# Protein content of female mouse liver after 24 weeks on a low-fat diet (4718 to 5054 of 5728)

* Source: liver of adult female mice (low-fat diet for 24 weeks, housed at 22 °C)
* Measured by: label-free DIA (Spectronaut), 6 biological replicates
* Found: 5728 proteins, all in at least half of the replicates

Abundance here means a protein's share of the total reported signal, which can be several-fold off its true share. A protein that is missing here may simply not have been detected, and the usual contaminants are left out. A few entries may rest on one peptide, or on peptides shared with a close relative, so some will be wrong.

| rank | symbol | name | share (ppm) |
| --- | --- | --- | --- |
| 4718 | Tom1l1 | TOM1-like protein 1 | 3.1 |
| 4719 | Ovca2 | Esterase OVCA2 | 3.1 |
| 4720 | Dlg3 | Disks large homolog 3 | 3.1 |
| 4721 | Chd7 | Chromodomain-helicase-DNA-binding protein 7 | 3.1 |
| 4722 | Relch | RAB11-binding protein RELCH | 3.1 |
| 4723 | Erbin | Erbin | 3.1 |
| 4724 | Plekha7 | Pleckstrin homology domain-containing family A member 7 | 3.1 |
| 4725 | Mlkl | Mixed lineage kinase domain-like protein | 3.1 |
| 4726 | Prpf39 | Pre-mRNA-processing factor 39 | 3.1 |
| 4727 | Cdk18 | Cyclin-dependent kinase 18 | 3.1 |
| 4728 | Hsdl1 | Inactive hydroxysteroid dehydrogenase-like protein 1 | 3.1 |
| 4729 | Agfg1 | Arf-GAP domain and FG repeat-containing protein 1 | 3.1 |
| 4730 | Cdc40 | Pre-mRNA-processing factor 17 | 3.1 |
| 4731 | Cnn1 | Calponin-1 | 3.1 |
| 4732 | Ipo4 | Importin-4 | 3.1 |
| 4733 | Rabep1 | Rab GTPase-binding effector protein 1 | 3.1 |
| 4734 | Slc39a4 | Zinc transporter ZIP4 | 3.1 |
| 4735 | Atg5 | Autophagy protein 5 | 3.1 |
| 4736 | Capn7 | Calpain-7 | 3.1 |
| 4737 | Ints8 | Integrator complex subunit 8 | 3.1 |
| 4738 | Lrrc8d | Volume-regulated anion channel subunit LRRC8D | 3.1 |
| 4739 | Svil | Supervillin | 3.1 |
| 4740 | Ctps1 | CTP synthase 1 | 3.1 |
| 4741 | Znf638 | Zinc finger protein 638 | 3.1 |
| 4742 | Dhrsx | Polyprenol dehydrogenase | 3.1 |
| 4743 | Tyw1 | S-adenosyl-L-methionine-dependent tRNA 4-demethylwyosine synthase TYW1 | 3.1 |
| 4744 | Msrb1 | Methionine-R-sulfoxide reductase B1 | 3.1 |
| 4745 | Tacc1 | Transforming acidic coiled-coil-containing protein 1 | 3.1 |
| 4746 | Rbpms2 | RNA-binding protein with multiple splicing 2 | 3.1 |
| 4747 | Prp4k | Serine/threonine-protein kinase PRP4 homolog | 3.1 |
| 4748 | Pcif1 | mRNA (2'-O-methyladenosine-N(6)-)-methyltransferase | 3.1 |
| 4749 | Slain2 | SLAIN motif-containing protein 2 | 3.1 |
| 4750 | Tarbp2 | RISC-loading complex subunit TARBP2 | 3.1 |
| 4751 | Cdk9 | Cyclin-dependent kinase 9 | 3.1 |
| 4752 | Mvb12a | Multivesicular body subunit 12A | 3.1 |
| 4753 | Cd151 | CD151 antigen | 3 |
| 4754 | Lrch1 | Leucine-rich repeat and calponin homology domain-containing protein 1 | 3 |
| 4755 | Rrp1 | Ribosomal RNA processing protein 1 homolog A | 3 |
| 4756 | Aasdhppt | L-aminoadipate-semialdehyde dehydrogenase-phosphopantetheinyl transferase | 3 |
| 4757 | Thoc5 | THO complex subunit 5 homolog | 3 |
| 4758 | Mcrip1 | Mapk-regulated corepressor-interacting protein 1 | 3 |
| 4759 | Evl | Ena/VASP-like protein | 3 |
| 4760 | Ankle2 | Ankyrin repeat and LEM domain-containing protein 2 | 3 |
| 4761 | Nelfa | Negative elongation factor A | 3 |
| 4762 | Stradb | STE20-related kinase adapter protein beta | 3 |
| 4763 | Inppl1 | Phosphatidylinositol 3,4,5-trisphosphate 5-phosphatase 2 | 3 |
| 4764 | Timp3 | Metalloproteinase inhibitor 3 | 3 |
| 4765 | Washc2 | WASH complex subunit 2 | 3 |
| 4766 | Adissp | Adipose-secreted signaling protein | 3 |
| 4767 | Prkcb | Protein kinase C beta type | 3 |
| 4768 | Wdr18 | WD repeat-containing protein 18 | 3 |
| 4769 | Fhl3 | Four and a half LIM domains protein 3 | 3 |
| 4770 | Clec3b | Tetranectin | 3 |
| 4771 | Nedd4l | E3 ubiquitin-protein ligase NEDD4-like | 3 |
| 4772 | Bcl7a | B-cell CLL/lymphoma 7 protein family member A | 3 |
| 4773 | Vrk3 | Serine/threonine-protein kinase VRK3 | 3 |
| 4774 | Tbc1d8b | TBC1 domain family member 8B | 3 |
| 4775 | Ythdc1 | YTH domain-containing protein 1 | 3 |
| 4776 | Tcf25 | Ribosome quality control complex subunit TCF25 | 3 |
| 4777 | Pusl1 | tRNA pseudouridine synthase-like 1 | 3 |
| 4778 | Upp1 | Uridine phosphorylase 1 | 3 |
| 4779 | Exosc10 | Exosome complex component 10 | 3 |
| 4780 | Lig3 | DNA ligase 3 | 3 |
| 4781 | Gga2 | ADP-ribosylation factor-binding protein GGA2 | 3 |
| 4782 | Wdr91 | WD repeat-containing protein 91 | 3 |
| 4783 | Selenos | Selenoprotein S | 2.9 |
| 4784 | Dapk2 | Death-associated protein kinase 2 | 2.9 |
| 4785 | Ccdc9 | Coiled-coil domain-containing protein 9 | 2.9 |
| 4786 | Parp4 | Protein mono-ADP-ribosyltransferase PARP4 | 2.9 |
| 4787 | Rfc2 | Replication factor C subunit 2 | 2.9 |
| 4788 | Pyhin1 | Pyrin and HIN domain-containing protein 1 | 2.9 |
| 4789 | Ints1 | Integrator complex subunit 1 | 2.9 |
| 4790 | Optn | Optineurin | 2.9 |
| 4791 | Gla | Alpha-galactosidase A | 2.9 |
| 4792 | Gsk3a | Glycogen synthase kinase-3 alpha | 2.9 |
| 4793 | Timm21 | Mitochondrial import inner membrane translocase subunit Tim21 | 2.9 |
| 4794 | Tlr3 | Toll-like receptor 3 | 2.9 |
| 4795 | Nostrin | Nostrin | 2.9 |
| 4796 | Gtpbp4 | GTP-binding protein 4 | 2.9 |
| 4797 | Sqstm1 | Sequestosome-1 | 2.9 |
| 4798 | Ube3c | Ubiquitin-protein ligase E3C | 2.9 |
| 4799 | Rfc4 | Replication factor C subunit 4 | 2.9 |
| 4800 | Dlgap4 | Disks large-associated protein 4 | 2.9 |
| 4801 | Stxbp1 | Syntaxin-binding protein 1 | 2.9 |
| 4802 | Ifi27l2b | Interferon alpha-inducible protein 27-like protein 2B | 2.9 |
| 4803 | Rhoc | Rho-related GTP-binding protein RhoC | 2.9 |
| 4804 | Rab3ip | Rab-3A-interacting protein | 2.9 |
| 4805 | Gde1 | Glycerophosphodiester phosphodiesterase 1 | 2.9 |
| 4806 | Slc35b1 | Solute carrier family 35 member B1 | 2.9 |
| 4807 | Siglec1 | Sialoadhesin | 2.9 |
| 4808 | Rtf2 | Replication termination factor 2 | 2.9 |
| 4809 | Vps53 | Vacuolar protein sorting-associated protein 53 homolog | 2.9 |
| 4810 | Aftph | Aftiphilin | 2.9 |
| 4811 | Ncf1 | Neutrophil cytosol factor 1 | 2.9 |
| 4812 | Zdhhc5 | Palmitoyltransferase ZDHHC5 | 2.9 |
| 4813 | B4galt1 | Beta-1,4-galactosyltransferase 1 | 2.9 |
| 4814 | Tmprss6 | Transmembrane protease serine 6 | 2.8 |
| 4815 | Treml1 | Trem-like transcript 1 protein | 2.8 |
| 4816 | Dapk1 | Death-associated protein kinase 1 | 2.8 |
| 4817 | Rp2 | Protein XRP2 | 2.8 |
| 4818 | Camsap3 | Calmodulin-regulated spectrin-associated protein 3 | 2.8 |
| 4819 | Rab33b | Ras-related protein Rab-33B | 2.8 |
| 4820 | Nde1 | Nuclear distribution protein nudE homolog 1 | 2.8 |
| 4821 | H2-Eb1 | H-2 class II histocompatibility antigen, E-B beta chain | 2.8 |
| 4822 | Nhlrc3 | NHL repeat-containing protein 3 | 2.8 |
| 4823 | Slc14a1 | Urea transporter 1 | 2.8 |
| 4824 | Tnfaip8l2 | Tumor necrosis factor alpha-induced protein 8-like protein 2 | 2.8 |
| 4825 | Rmnd5a | E3 ubiquitin-protein ligase RMND5A | 2.8 |
| 4826 | Dido1 | Death-inducer obliterator 1 | 2.8 |
| 4827 | Tdrp | Testis development-related protein | 2.8 |
| 4828 | Samd9l | Sterile alpha motif domain-containing protein 9-like | 2.8 |
| 4829 | Dysf | Dysferlin | 2.8 |
| 4830 | Becn1 | Beclin-1 | 2.8 |
| 4831 | Hccs | Holocytochrome c-type synthase | 2.8 |
| 4832 | Dhx29 | ATP-dependent RNA helicase DHX29 | 2.8 |
| 4833 | Arvcf | Splicing regulator ARVCF | 2.8 |
| 4834 | Ibtk | Inhibitor of Bruton tyrosine kinase | 2.8 |
| 4835 | Tmem102 | Transmembrane protein 102 | 2.8 |
| 4836 | Cd300lg | CMRF35-like molecule 9 | 2.8 |
| 4837 | Ergic2 | Endoplasmic reticulum-Golgi intermediate compartment protein 2 | 2.8 |
| 4838 | Hip1 | Huntingtin-interacting protein 1 | 2.8 |
| 4839 | Syk | Tyrosine-protein kinase SYK | 2.8 |
| 4840 | Il6st | Interleukin-6 receptor subunit beta | 2.8 |
| 4841 | Ints9 | Integrator complex subunit 9 | 2.8 |
| 4842 | Gltp | Glycolipid transfer protein | 2.8 |
| 4843 | Ypel5 | Protein yippee-like 5 | 2.8 |
| 4844 | Gimd1 | GTPase IMAP family member GIMD1 | 2.8 |
| 4845 | Pdzd11 | PDZ domain-containing protein 11 | 2.8 |
| 4846 | Polr2a | DNA-directed RNA polymerase II subunit RPB1 | 2.8 |
| 4847 | Nat8f7/Nat8f3 | N-acetyltransferase family 8 member 7 | 2.8 |
| 4848 | Wdr12 | Ribosome biogenesis protein WDR12 | 2.8 |
| 4849 | Bin1 | Myc box-dependent-interacting protein 1 | 2.8 |
| 4850 | Usp30 | Ubiquitin carboxyl-terminal hydrolase 30 | 2.8 |
| 4851 | Ppl | Periplakin | 2.8 |
| 4852 | Alg3 | Dol-P-Man:Man(5)GlcNAc(2)-PP-Dol alpha-1,3-mannosyltransferase | 2.8 |
| 4853 | Strn4 | Striatin-4 | 2.7 |
| 4854 | Daglb | Diacylglycerol lipase-beta | 2.7 |
| 4855 | Angptl3 | Angiopoietin-related protein 3 | 2.7 |
| 4856 | Polr2j | DNA-directed RNA polymerase II subunit RPB11 | 2.7 |
| 4857 | Morf4l1 | Mortality factor 4-like protein 1 | 2.7 |
| 4858 | Spag7 | Sperm-associated antigen 7 | 2.7 |
| 4859 | Dock7 | Dedicator of cytokinesis protein 7 | 2.7 |
| 4860 | Paxbp1 | PAX3- and PAX7-binding protein 1 | 2.7 |
| 4861 | Cpeb2 | Cytoplasmic polyadenylation element-binding protein 2 | 2.7 |
| 4862 | Stk3 | Serine/threonine-protein kinase 3 | 2.7 |
| 4863 | Mtmr1 | Phosphatidylinositol-3-phosphate phosphatase MTMR1 | 2.7 |
| 4864 | Iqsec1 | IQ motif and SEC7 domain-containing protein 1 | 2.7 |
| 4865 | Trrap | Transformation/transcription domain-associated protein | 2.7 |
| 4866 | Tfip11 | Tuftelin-interacting protein 11 | 2.7 |
| 4867 | Shroom1 | Protein Shroom1 | 2.7 |
| 4868 | P01801 | Ig heavy chain V-III region J606 | 2.7 |
| 4869 | Ktn1 | Kinectin | 2.7 |
| 4870 | Hk2 | Hexokinase-2 | 2.7 |
| 4871 | FRRS1 | Ferric-chelate reductase 1 | 2.7 |
| 4872 | Nes | Nestin | 2.7 |
| 4873 | Ube4b | Ubiquitin conjugation factor E4 B | 2.7 |
| 4874 | Uqcc2 | Ubiquinol-cytochrome c reductase complex assembly factor 2 | 2.7 |
| 4875 | Mapre2 | Microtubule-associated protein RP/EB family member 2 | 2.7 |
| 4876 | Xiap | E3 ubiquitin-protein ligase XIAP | 2.7 |
| 4877 | Cyb5d2 | Neuferricin | 2.7 |
| 4878 | Cpsf1 | Cleavage and polyadenylation specificity factor subunit 1 | 2.7 |
| 4879 | Txlna | Alpha-taxilin | 2.7 |
| 4880 | Dalrd3 | DALR anticodon-binding domain-containing protein 3 | 2.7 |
| 4881 | Mnat1 | CDK-activating kinase assembly factor MAT1 | 2.7 |
| 4882 | Slc25a51 | Mitochondrial nicotinamide adenine dinucleotide transporter SLC25A51 | 2.7 |
| 4883 | Mib1 | E3 ubiquitin-protein ligase MIB1 | 2.7 |
| 4884 | Ttc9c | Tetratricopeptide repeat protein 9C | 2.7 |
| 4885 | Lrsam1 | E3 ubiquitin-protein ligase LRSAM1 | 2.6 |
| 4886 | Tfb1m | Dimethyladenosine transferase 1, mitochondrial | 2.6 |
| 4887 | Trmt10c | tRNA methyltransferase 10 homolog C | 2.6 |
| 4888 | Ccdc127 | Coiled-coil domain-containing protein 127 | 2.6 |
| 4889 | H2ac20/Hist2h2aa1 | Histone H2A type 2-C | 2.6 |
| 4890 | Gnpat | Dihydroxyacetone phosphate acyltransferase | 2.6 |
| 4891 | Cd180 | CD180 antigen | 2.6 |
| 4892 | Ahctf1 | Protein ELYS | 2.6 |
| 4893 | Ppwd1 | Peptidylprolyl isomerase domain and WD repeat-containing protein 1 | 2.6 |
| 4894 | Srek1 | Splicing regulatory glutamine/lysine-rich protein 1 | 2.6 |
| 4895 | Qrsl1 | Glutamyl-tRNA(Gln) amidotransferase subunit A, mitochondrial | 2.6 |
| 4896 | Cert1 | Ceramide transfer protein | 2.6 |
| 4897 | Sun1 | SUN domain-containing protein 1 | 2.6 |
| 4898 | Ltn1 | E3 ubiquitin-protein ligase listerin | 2.6 |
| 4899 | Mthfd1l | Monofunctional C1-tetrahydrofolate synthase, mitochondrial | 2.6 |
| 4900 | Wdr48 | WD repeat-containing protein 48 | 2.6 |
| 4901 | Las1l | Ribosomal biogenesis protein LAS1L | 2.6 |
| 4902 | Adnp | Activity-dependent neuroprotector homeobox protein | 2.6 |
| 4903 | Txlng | Gamma-taxilin | 2.6 |
| 4904 | Ang | Angiogenin | 2.6 |
| 4905 | Nelfb | Negative elongation factor B | 2.6 |
| 4906 | Abr | Active breakpoint cluster region-related protein | 2.6 |
| 4907 | Cops7b | COP9 signalosome complex subunit 7b | 2.6 |
| 4908 | Enpp3 | Ectonucleotide pyrophosphatase/phosphodiesterase family member 3 | 2.6 |
| 4909 | Cdkal1 | Threonylcarbamoyladenosine tRNA methylthiotransferase | 2.6 |
| 4910 | Tsr1 | Pre-rRNA-processing protein TSR1 homolog | 2.6 |
| 4911 | Mndal | Myeloid cell nuclear differentiation antigen-like protein | 2.6 |
| 4912 | Rab30 | Ras-related protein Rab-30 | 2.6 |
| 4913 | Endod1 | Endonuclease domain-containing 1 protein | 2.6 |
| 4914 | Cnot7 | CCR4-NOT transcription complex subunit 7 | 2.6 |
| 4915 | Wipf3 | WAS/WASL-interacting protein family member 3 | 2.6 |
| 4916 | Trp53i11 | Tumor protein p53-inducible protein 11 | 2.6 |
| 4917 | Ddx27 | Probable ATP-dependent RNA helicase DDX27 | 2.6 |
| 4918 | Otud4 | OTU domain-containing protein 4 | 2.6 |
| 4919 | Nudt16l1 | Tudor-interacting repair regulator protein | 2.6 |
| 4920 | Utp6 | U3 small nucleolar RNA-associated protein 6 homolog | 2.6 |
| 4921 | Ttc7a | Tetratricopeptide repeat protein 7A | 2.6 |
| 4922 | Rapgef4 | Rap guanine nucleotide exchange factor 4 | 2.5 |
| 4923 | Slc15a4 | Solute carrier family 15 member 4 | 2.5 |
| 4924 | Git1 | ARF GTPase-activating protein GIT1 | 2.5 |
| 4925 | Gabpa | GA-binding protein alpha chain | 2.5 |
| 4926 | Hscb | Iron-sulfur cluster co-chaperone protein HscB | 2.5 |
| 4927 | Trafd1 | TRAF-type zinc finger domain-containing protein 1 | 2.5 |
| 4928 | Focad | Focadhesin | 2.5 |
| 4929 | Cog1 | Conserved oligomeric Golgi complex subunit 1 | 2.5 |
| 4930 | Fbn1 | Fibrillin-1 | 2.5 |
| 4931 | Ak1 | Adenylate kinase isoenzyme 1 | 2.5 |
| 4932 | Ppp1r18 | Phostensin | 2.5 |
| 4933 | Plgrkt | Plasminogen receptor (KT) | 2.5 |
| 4934 | Fuca1 | Tissue alpha-L-fucosidase | 2.5 |
| 4935 | Plcg1 | 1-phosphatidylinositol 4,5-bisphosphate phosphodiesterase gamma-1 | 2.5 |
| 4936 | Ppp6r2 | Serine/threonine-protein phosphatase 6 regulatory subunit 2 | 2.5 |
| 4937 | Coq8b | Atypical kinase COQ8B, mitochondrial | 2.5 |
| 4938 | Zer1 | Protein zer-1 homolog | 2.5 |
| 4939 | Mgmt | Methylated-DNA--protein-cysteine methyltransferase | 2.5 |
| 4940 | Aldh18a1 | Delta-1-pyrroline-5-carboxylate synthase | 2.5 |
| 4941 | Cc2d1a | Coiled-coil and C2 domain-containing protein 1A | 2.5 |
| 4942 | Rad21 | Double-strand-break repair protein rad21 homolog | 2.5 |
| 4943 | Adam17 | Disintegrin and metalloproteinase domain-containing protein 17 | 2.5 |
| 4944 | Rbbp5 | Retinoblastoma-binding protein 5 | 2.5 |
| 4945 | Sdcbp | Syntenin-1 | 2.5 |
| 4946 | Pex12 | Peroxisome assembly protein 12 | 2.5 |
| 4947 | Ltf | Lactotransferrin | 2.5 |
| 4948 | Rpap3 | RNA polymerase II-associated protein 3 | 2.5 |
| 4949 | Shroom2 | Protein Shroom2 | 2.5 |
| 4950 | Nelfcd | Negative elongation factor D | 2.5 |
| 4951 | Atp9a | Probable phospholipid-transporting ATPase IIA | 2.5 |
| 4952 | Stx16 | Syntaxin-16 | 2.5 |
| 4953 | Lpxn | Leupaxin | 2.5 |
| 4954 | Specc1 | Cytospin-B | 2.5 |
| 4955 | Tep1 | Telomerase protein component 1 | 2.4 |
| 4956 | Tmem201 | Transmembrane protein 201 | 2.4 |
| 4957 | Slc25a40 | Mitochondrial glutathione transporter SLC25A40 | 2.4 |
| 4958 | Sdhaf1 | Succinate dehydrogenase assembly factor 1, mitochondrial | 2.4 |
| 4959 | Papss1 | Bifunctional 3'-phosphoadenosine 5'-phosphosulfate synthase 1 | 2.4 |
| 4960 | Slco1a1 | Solute carrier organic anion transporter family member 1A1 | 2.4 |
| 4961 | Arhgap29 | Rho GTPase-activating protein 29 | 2.4 |
| 4962 | Colec11 | Collectin-11 | 2.4 |
| 4963 | Mbd3 | Methyl-CpG-binding domain protein 3 | 2.4 |
| 4964 | Pkn1 | Serine/threonine-protein kinase N1 | 2.4 |
| 4965 | Ptpn9 | Tyrosine-protein phosphatase non-receptor type 9 | 2.4 |
| 4966 | Plxnb1 | Plexin-B1 | 2.4 |
| 4967 | Micu2 | Calcium uptake protein 2, mitochondrial | 2.4 |
| 4968 | Impa2 | Inositol monophosphatase 2 | 2.4 |
| 4969 | Hemk2 | Methyltransferase HEMK2 | 2.4 |
| 4970 | Lyar | Cell growth-regulating nucleolar protein | 2.4 |
| 4971 | Sec22a | Vesicle-trafficking protein SEC22a | 2.4 |
| 4972 | P01806 | Ig heavy chain V region 441 | 2.4 |
| 4973 | Aplp2 | Amyloid beta precursor like protein 2 | 2.4 |
| 4974 | Pum3 | Pumilio homolog 3 | 2.4 |
| 4975 | Wdr43 | WD repeat-containing protein 43 | 2.4 |
| 4976 | Polr2h | DNA-directed RNA polymerases I, II, and III subunit RPABC3 | 2.4 |
| 4977 | Thyn1 | Thymocyte nuclear protein 1 | 2.4 |
| 4978 | Abcc9 | ATP-binding cassette sub-family C member 9 | 2.4 |
| 4979 | Eif4e3 | Eukaryotic translation initiation factor 4E type 3 | 2.4 |
| 4980 | Mak16 | Protein MAK16 homolog | 2.4 |
| 4981 | Calcrl | Calcitonin gene-related peptide type 1 receptor | 2.4 |
| 4982 | Mpo | Myeloperoxidase | 2.3 |
| 4983 | Nudcd3 | NudC domain-containing protein 3 | 2.3 |
| 4984 | Leo1 | RNA polymerase-associated protein LEO1 | 2.3 |
| 4985 | Adck5 | Uncharacterized aarF domain-containing protein kinase 5 | 2.3 |
| 4986 | Mettl16 | RNA N(6)-adenosine-methyltransferase METTL16 | 2.3 |
| 4987 | Noc2l | Nucleolar complex protein 2 homolog | 2.3 |
| 4988 | Elmo2 | Engulfment and cell motility protein 2 | 2.3 |
| 4989 | Poglut1 | Protein O-glucosyltransferase 1 | 2.3 |
| 4990 | Znf148 | Zinc finger protein 148 | 2.3 |
| 4991 | Wbp4 | WW domain-binding protein 4 | 2.3 |
| 4992 | Tdp2 | Tyrosyl-DNA phosphodiesterase 2 | 2.3 |
| 4993 | Golga4 | Golgin subfamily A member 4 | 2.3 |
| 4994 | Cog4 | Conserved oligomeric Golgi complex subunit 4 | 2.3 |
| 4995 | Arhgap35 | Rho GTPase-activating protein 35 | 2.3 |
| 4996 | Dph1 | 2-(3-amino-3-carboxypropyl)histidine synthase subunit 1 | 2.3 |
| 4997 | Pes1 | Pescadillo homolog | 2.3 |
| 4998 | Zzef1 | Zinc finger ZZ-type and EF-hand domain-containing protein 1 | 2.3 |
| 4999 | Vps33b | Vacuolar protein sorting-associated protein 33B | 2.3 |
| 5000 | Fnbp1 | Formin-binding protein 1 | 2.3 |
| 5001 | Irf6 | Interferon regulatory factor 6 | 2.3 |
| 5002 | RtcA | RNA 3'-terminal phosphate cyclase | 2.3 |
| 5003 | Arhgap25 | Rho GTPase-activating protein 25 | 2.3 |
| 5004 | Crnkl1 | Crooked neck-like protein 1 | 2.3 |
| 5005 | Tmem168 | Transmembrane protein 168 | 2.3 |
| 5006 | Rrp9 | U3 small nucleolar RNA-interacting protein 2 | 2.3 |
| 5007 | Snrnp27 | U4/U6.U5 small nuclear ribonucleoprotein 27 kDa protein | 2.3 |
| 5008 | Rtp3 | Receptor-transporting protein 3 | 2.3 |
| 5009 | Ercc3 | General transcription and DNA repair factor IIH helicase/translocase subunit XPB | 2.3 |
| 5010 | Pde2a | cGMP-dependent 3',5'-cyclic phosphodiesterase | 2.3 |
| 5011 | Pum2 | Pumilio homolog 2 | 2.3 |
| 5012 | Brix1 | Ribosome biogenesis protein BRX1 homolog | 2.3 |
| 5013 | Ubr2 | E3 ubiquitin-protein ligase UBR2 | 2.3 |
| 5014 | Kif2a | Kinesin-like protein KIF2A | 2.2 |
| 5015 | Commd10 | COMM domain-containing protein 10 | 2.2 |
| 5016 | Gipc1 | PDZ domain-containing protein GIPC1 | 2.2 |
| 5017 | Inpp5k | Inositol polyphosphate 5-phosphatase K | 2.2 |
| 5018 | Mcm3 | DNA replication licensing factor MCM3 | 2.2 |
| 5019 | Igfbp7 | Insulin-like growth factor-binding protein 7 | 2.2 |
| 5020 | Luzp1 | Leucine zipper protein 1 | 2.2 |
| 5021 | Usp39 | Ubiquitin carboxyl-terminal hydrolase 39 | 2.2 |
| 5022 | Alg12 | Dol-P-Man:Man(7)GlcNAc(2)-PP-Dol alpha-1,6-mannosyltransferase | 2.2 |
| 5023 | Mta1 | Metastasis-associated protein MTA1 | 2.2 |
| 5024 | Mink1 | Misshapen-like kinase 1 | 2.2 |
| 5025 | Rcsd1 | CapZ-interacting protein | 2.2 |
| 5026 | Tmem186 | Transmembrane protein 186 | 2.2 |
| 5027 | Pdzd8 | PDZ domain-containing protein 8 | 2.2 |
| 5028 | Polr1b | DNA-directed RNA polymerase I subunit RPA2 | 2.2 |
| 5029 | Wdr41 | WD repeat-containing protein 41 | 2.2 |
| 5030 | Bloc1s3 | Biogenesis of lysosome-related organelles complex 1 subunit 3 | 2.2 |
| 5031 | Synrg | Synergin gamma | 2.2 |
| 5032 | Yy1 | Transcriptional repressor protein YY1 | 2.2 |
| 5033 | Dhx8 | ATP-dependent RNA helicase DHX8 | 2.2 |
| 5034 | Cdh13 | Cadherin-13 | 2.2 |
| 5035 | Daam1 | Disheveled-associated activator of morphogenesis 1 | 2.2 |
| 5036 | Ipo8 | Importin-8 | 2.2 |
| 5037 | Rabgef1 | Rab5 GDP/GTP exchange factor | 2.2 |
| 5038 | Srebf1 | Sterol regulatory element-binding protein 1 | 2.2 |
| 5039 | Ptprj | Receptor-type tyrosine-protein phosphatase eta | 2.2 |
| 5040 | Rtf1 | RNA polymerase-associated protein RTF1 homolog | 2.2 |
| 5041 | Pank3 | Pantothenate kinase 3 | 2.2 |
| 5042 | Mapt | Microtubule-associated protein tau | 2.2 |
| 5043 | Map4k4 | Mitogen-activated protein kinase kinase kinase kinase 4 | 2.2 |
| 5044 | Scamp2 | Secretory carrier-associated membrane protein 2 | 2.2 |
| 5045 | Ppp4r2 | Serine/threonine-protein phosphatase 4 regulatory subunit 2 | 2.2 |
| 5046 | Sh3d19 | SH3 domain-containing protein 19 | 2.2 |
| 5047 | Stk16 | Serine/threonine-protein kinase 16 | 2.2 |
| 5048 | Bmal1 | Basic helix-loop-helix ARNT-like protein 1 | 2.2 |
| 5049 | Rbm22 | Pre-mRNA-splicing factor RBM22 | 2.2 |
| 5050 | Pja1 | E3 ubiquitin-protein ligase Praja-1 | 2.2 |
| 5051 | Elp4 | Elongator complex protein 4 | 2.2 |
| 5052 | Rock2 | Rho-associated protein kinase 2 | 2.2 |
| 5053 | Sap30l | Histone deacetylase complex subunit SAP30L | 2.2 |
| 5054 | Atp9b | Probable phospholipid-transporting ATPase IIB | 2.2 |